# Sodium-dependent phosphate transport protein 2A (Slc34a1), Rattus norvegicus

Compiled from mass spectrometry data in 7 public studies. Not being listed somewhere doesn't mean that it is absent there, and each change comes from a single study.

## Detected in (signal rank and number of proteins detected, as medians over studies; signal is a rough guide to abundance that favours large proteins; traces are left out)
- urine: rank 270 of 1900 (1 study)
- kidney: rank 790 of 4000 (6 studies, 680 to 1100)
- kidney tubules: rank 1100 of 5900 (1 study)
- lung: rank 890 of 2700 (1 study)
- glomerulus: rank 1600 of 6200 (1 study)

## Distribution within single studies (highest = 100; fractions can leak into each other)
- kidney 100, lung 47, liver 8
- kidney 100

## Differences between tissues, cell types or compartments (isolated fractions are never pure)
- kidney vs lung — Rattus norvegicus — 2.2x higher (n=8, technical repeats)
- kidney vs liver — Rattus norvegicus — quantified only in kidney (n=3)
- lung vs kidney — Rattus norvegicus — quantified only in kidney (n=4)
- testis vs kidney — Rattus norvegicus — quantified only in kidney (n=4)